Title: PEX2, Peroxisome biogenesis factor 2 in Homo sapiens [P28328]

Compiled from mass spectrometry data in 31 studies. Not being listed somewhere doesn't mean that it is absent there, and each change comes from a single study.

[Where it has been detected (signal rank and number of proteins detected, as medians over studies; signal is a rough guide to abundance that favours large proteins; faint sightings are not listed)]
  hepatocytes [no. 2600 of 5100 (1 study)]
  DKFZ-BT66 cells [no. 3500 of 5700 (1 study)]
  MCF7 and T47D cells [no. 4100 of 7400 (1 study)]
  iPSC-derived astrocytes [no. 3500 of 5200 (1 study)]
  DKFZ-BT40 cells [no. 3700 of 5600 (1 study)]
  NB1 cells [no. 4100 of 6700 (1 study)]
  GAMG cells [no. 4500 of 7400 (1 study)]
  HEK293 cells [no. 5400 of 8700 (1 study)]
  A549 cells [no. 5400 of 8700 (2 studies, 5200 to 5600)]
  22Rv1 cells [no. 5000 of 7300 (1 study)]
  HAP1 cells [no. 5000 of 7100 (1 study)]
  MCF7 cells [no. 5500 of 8300 (1 study)]
  CD4+ T cells [no. 5400 of 7700 (1 study)]
  Flp-In T-REx 293 cells [no. 5700 of 8300 (1 study)]
  HaCaT cells [no. 5800 of 8400 (1 study)]
  D283 Med cells [no. 6300 of 9600 (1 study)]
  NCI-H660 cells [no. 6600 of 9500 (1 study)]

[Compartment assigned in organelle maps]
  peroxisome [Flp-In 293 cells, U2OS cells, HEK293 cells, iNeurons]

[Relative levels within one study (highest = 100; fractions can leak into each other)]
  T47D cells 100, HCC1419 cells 83, MDA-MB-157 cells 59, CAL-51 cells 57, down to HCC38 cells 33

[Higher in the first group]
  22Rv1 prostate cancer cells vs benign RWPE-1 cells, both in MEM — human 22Rv1 prostate cancer cells vs human RWPE-1 benign prostate epithelial cells — 2.7-fold (n=3)
  osteogenic induction for 14 days vs growth medium (day 0), mock control cells — human ASC/TERT1 adipose-derived mesenchymal stem cells carrying an empty vector — quantified only in mock day 14 (n=3)
  differentiation day 3 (72 h) vs proliferating myoblasts (day -1) — immortalized human KM155C25 skeletal muscle satellite cells — 1.4-fold (n=3)
  differentiation day 4 (96 h) vs proliferating myoblasts (day -1) — immortalized human KM155C25 skeletal muscle satellite cells — 1.4-fold (n=3)
  palbociclib (7 days) vs DMSO, in serum-containing medium — human MDA-MB-231 breast cancer cells — 1.8-fold (n=2)
  palbociclib (7 days) vs DMSO, serum-free medium for the last 24 h — human MDA-MB-231 breast cancer cells — 1.3-fold (n=3)
  DOT1L inhibitor plus EZH2 inhibitor vs DMSO — human OCI-Ly18 diffuse large B cell lymphoma cells — 1.6-fold (n=4)
  day 8 vs day 0 of neuronal induction, 2D culture — human ReNcell neural stem cells differentiated into neurons — 1.7-fold (n=2)
  day 18 vs day 0 of neuronal induction, 2D culture — human ReNcell neural stem cells differentiated into neurons — 2.2-fold (n=2)
  day 18 vs day 0 of neuronal induction, 3D culture — human ReNcell neural stem cells differentiated into neurons — 1.9-fold (n=2)
  EZH2 inhibitor vs DMSO — human SU-DHL-6 diffuse large B cell lymphoma cells — 1.7-fold (n=4)
  DOT1L inhibitor plus EZH2 inhibitor vs DMSO — human SU-DHL-6 diffuse large B cell lymphoma cells — 1.6-fold (n=4)
  2% DMSO vs N2B27 medium without DMSO — human naive pluripotent stem cells differentiated in 2D culture toward trophectoderm — 1.5-fold

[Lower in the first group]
  hypoxia (1% O2, 1 week) vs normoxia (21% O2) — human HEK293 wild-type cells — quantified only in Normoxia (n=3)
  CL1-5 cell line vs CL1-0 cell line — membrane proteins from human lung adenocarcinoma cell lines — quantified only in CL1-0 (n=3)
  doxycycline-induced CDS2 knockout vs DMSO vehicle — human OMM2.5 uveal melanoma cells expressing Cas9 with a doxycycline-inducible CDS2 sgRNA — 1.5-fold (n=3)
  5 uM brequinar (7 days) vs DMSO — human PaTu-8902 pancreatic cancer cells — 1.3-fold (n=3)
  KSFM vs MEM culture medium in RWPE-1 cells — human RWPE-1 benign prostate epithelial cells — 1.9-fold (n=3)
  10 µM TBBPA vs DMSO (8 days) — in vitro differentiated human SGBS adipocytes — 1.5-fold (n=4)